# Hook2, Protein Hook homolog 2, Mus musculus

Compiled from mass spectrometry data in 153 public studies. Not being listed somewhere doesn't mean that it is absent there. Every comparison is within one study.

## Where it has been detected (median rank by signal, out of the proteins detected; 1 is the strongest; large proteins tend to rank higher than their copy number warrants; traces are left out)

* primary neurons [#230 of 9200 (1 study)]
* saliva [#230 of 2700 (1 study)]
* tenocytes [#400 of 6200 (1 study)]
* jejunum [#570 of 7600 (2 studies, 420 to 720)]
* ovary [#690 of 7900 (1 study)]
* paw skin [#690 of 6900 (2 studies, 630 to 760)]
* intestine [#1300 of 7600 (3 studies, 780 to 1400)]
* intestinal crypts [#1200 of 3800 (2 studies, 1000 to 1300)]
* small intestine [#1700 of 6000 (2 studies, 570 to 2800)]
* sciatic nerve [#1800 of 6400 (3 studies, 960 to 2200)]
* sublingual gland [#1500 of 3900 (1 study)]
* hepatocytes [#2200 of 7600 (3 studies, 1700 to 5400)]
* CGR8 cells [#2100 of 6000 (1 study)]
* colon epithelium (Mus musculus with Citrobacter rodentium) [#2100 of 6300 (1 study)]
* colon epithelial cells [#2200 of 6800 (3 studies, 1800 to 2600)]
* round spermatids [#2100 of 6100 (2 studies, 1500 to 2800)]
* pancreas [#2400 of 7400 (2 studies, 2000 to 2900)]
* LM3 cells [#2200 of 5800 (1 study)]
* lung [#2600 of 7400 (4 studies, 260 to 4200)]
* submandibular gland [#2000 of 3900 (1 study)]
* AML12 cells [#2500 of 5600 (2 studies, 2100 to 2900)]
* small cell lung cancer cells [#2500 of 5700 (1 study)]
* Paneth cells (Mus musculus with Salmonella enterica) [#2300 of 4600 (1 study)]
* NIH-3T3 cells [#2400 of 5000 (2 studies, 2300 to 2600)]
* Paneth cells [#2300 of 4600 (1 study)]
* pancreatic cancer cells [#2900 of 7100 (1 study)]
* kidney medullary cells [#2400 of 4200 (1 study)]
* Hepa 1-6 cells [#2900 of 6100 (2 studies, 2700 to 3100)]
* MIN6 cells [#3500 of 8300 (1 study)]
* pancreatic cancer organoids [#2800 of 5100 (1 study)]
* dorsal root ganglion [#3700 of 8800 (2 studies, 3000 to 4300)]
* embryonic stem cells [#3000 of 5600 (15 studies, middle half 2500 to 3200)]
* cortical neurons [#3700 of 8600 (1 study)]
* gastric epithelial cells [#2700 of 4400 (1 study)]
* liver [#3200 of 6100 (34 studies, middle half 2600 to 3600)]
* Th17 cells [#3200 of 6000 (1 study)]
* testis [#3500 of 7200 (4 studies, 2000 to 4600)]
* iKras PDAC cells [#3000 of 5100 (1 study)]
* embryonic fibroblasts [#3700 of 7700 (5 studies, 2500 to 5000)]
* kidney [#3600 of 7000 (8 studies, middle half 2600 to 4400)]
* brain [#3900 of 7800 (3 studies, 2400 to 5200)]
* pluripotent stem cells [#3700 of 7000 (1 study)]
* pancreatic islets [#3800 of 7200 (4 studies, 2700 to 4100)]
* bone marrow-derived macrophages [#4000 of 8000 (2 studies, 2400 to 5600)]
* IMG microglial cells [#4000 of 7700 (2 studies, 3000 to 5000)]
* BV-2 cells [#3900 of 7100 (2 studies, 3600 to 4200)]
* Th2 cells [#3900 of 7200 (2 studies, 3300 to 4600)]
* lung fibroblasts [#4000 of 7100 (1 study)]
* E0771 cells [#3700 of 6000 (1 study)]
* kidney tubules [#3900 of 6600 (1 study)]
* stomach [#4200 of 7700 (3 studies, 1100 to 4400)]
* cytotoxic T cells [#3800 of 6000 (1 study)]
* ileum [#3800 of 6100 (1 study)]
* large intestine [#4200 of 7300 (1 study)]
* mIMCD3 cells [#3700 of 5500 (1 study)]
* MutuDC cells [#4100 of 6400 (1 study)]
* proximal colon [#4000 of 5900 (1 study)]
* ML-1 cells [#4300 of 7000 (1 study)]
* distal colon [#4000 of 6000 (1 study)]
* thymus [#4700 of 7900 (2 studies, 3900 to 5500)]
* intestinal epithelial cells [#4500 of 7300 (1 study)]
* blood progenitor cells [#4900 of 8300 (1 study)]
* podocytes [#4700 of 7400 (1 study)]
* retina [#4700 of 7500 (2 studies, 4100 to 5400)]
* lymph node T cells [#4600 of 7000 (1 study)]
* spermatogonia [#4700 of 7300 (1 study)]
* embryo head [#4900 of 7400 (1 study)]
* hippocampal neurons [#5100 of 8000 (1 study)]
* C2C12 cells [#5000 of 7200 (1 study)]
* hepatoma cells [#5500 of 8600 (1 study)]
* spinal cord macrophages [#5500 of 8400 (1 study)]

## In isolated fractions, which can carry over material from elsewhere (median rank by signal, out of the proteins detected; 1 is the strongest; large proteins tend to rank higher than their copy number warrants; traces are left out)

* lung, extracellular vesicles [#900 of 3600 (1 study)]
* liver, post-nuclear supernatant [#1100 of 3800 (1 study)]

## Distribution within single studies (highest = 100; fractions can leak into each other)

* kidney 100, liver 73, brain 45
* small intestine 100, liver 79, kidney 53, large intestine 50, down to brain 20
* paw skin 100, sciatic nerve 38, dorsal root ganglion 18, dorsal spinal cord 2

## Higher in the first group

* primary B cells from mouse lymph nodes; MYCi361 vs untreated, both activated: 1.9x (n=3)
* primary B cells from mouse lymph nodes; activated vs naive: quantified only in Activated control (n=3)
* splenic CD23+ B cells from mice, purified and stimulated in vitro; TLR9 ligand added vs none, in wild-type B cells stimulated with anti-IgM and anti-CD40: 1.3x (n=4)
* bone marrow-derived macrophages from mice; LPS (24 h) vs untreated, wild type: 3.2x (n=3)
* bone marrow-derived macrophages from mice; LPS (48 h) vs untreated, wild type: 3.9x (n=3)
* C2C12 mouse myoblast cell lysates; Igf2 GGCT motif deletion vs wild type: 3.5x
* immortalized mouse embryonic fibroblasts; Clpp knockout plus Lonp1 knockdown vs control: quantified only in CLPP KO + LONP1 KD (n=3)
* immortalized mouse embryonic fibroblasts; Lonp1 siRNA knockdown vs non-targeting siRNA, both in Clpp knockout cells: quantified only in CLPP KO + LONP1 KD (n=3)
* post-nuclear supernatant of doxycycline-induced Cas9 mouse embryonic fibroblasts; Wdr7 knockout vs control sgRNA: quantified only in Wdr7 KO (n=4)
* intestinal epithelial cells isolated from the colon of mice; wild-type Citrobacter rodentium infection vs uninfected: 1.4x (n=2)
* kidney of 21-month-old male C57BL/6J mice; young plasma sEV injection vs PBS injection: 1.7x (n=4)
* mouse kidney medullary (KM) cells; ethanol vs untreated, in wild-type cells: 2.8x (n=3)
* mouse kidney medullary (KM) cells; ethanol vs untreated, in Bbs4 knockout cells: 2.6x (n=3)
* livers of adult female mice after 24 h fasting; hepatocyte Tsc1 knockout with RagA GTP vs wild type: 1.5x (n=4)

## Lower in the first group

* decellularized extracellular matrix of colon from mice; DSS colitis day 10 vs healthy: 3.4x (n=5)
* decellularized extracellular matrix of colon from mice; DSS colitis day 80 vs healthy: 3.3x (n=5)
* mouse embryonic fibroblasts and early iPSC colonies during reprogramming with Yamanaka factors; CYLD-deficient vs wild-type, day 4 of reprogramming: 1.5x (n=3)
* mouse embryonic stem cell-derived gastruloids; 48 h vs 0 h: 1.7x (n=3)
* mouse embryonic stem cell-derived gastruloids; 96 h vs 0 h: quantified only in 0 h (n=3)
* mouse embryonic stem cell-derived gastruloids; 120 h vs 0 h: quantified only in 0 h (n=3)
* mouse MBEC4 brain microvascular endothelial cells; low arginine vs normal arginine medium, both with DMSO: 1.7x (n=3)
* mouse MBEC4 brain microvascular endothelial cells; low arginine vs normal arginine medium, both with GCN2iB: 1.6x (n=3)
* primary hepatocytes isolated from liver of adult male C57BL/6NTac mice and 2D-cultured vs liver of adult male C57BL/6NTac mice; 24 h 2D culture of primary hepatocytes vs whole liver: 1.6x (n=8)

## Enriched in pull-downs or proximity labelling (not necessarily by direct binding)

* anti-FLAG pull-downs from Eif4a2-knockout mouse embryonic stem cells; FLAG-Eif4a2 PTC pull-down vs empty FLAG vector: quantified only in Eif4a2 PTC (n=3)

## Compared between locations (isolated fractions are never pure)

* Mus musculus; dorsal spinal cord vs dorsal root ganglia: 9.9x lower (n=6)
* Mus musculus; kidney vs brain: 2.2x higher (n=2)
* Mus musculus; liver vs brain: 1.6x higher (n=2)
* Mus musculus nuclear extract; lung vs liver, ZT7: 4.9x lower (n=3)
* Mus musculus nuclear extract; lung vs liver, ZT10: 3.7x lower (n=3)

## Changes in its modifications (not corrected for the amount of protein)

* Y561 phosphotyrosine (Q7TMK6): mouse NMuMG mammary epithelial cells stably expressing the indicated construct; Fgfr2 lacking exon 18 vs full-length Fgfr2: 3.8x lower (n=3)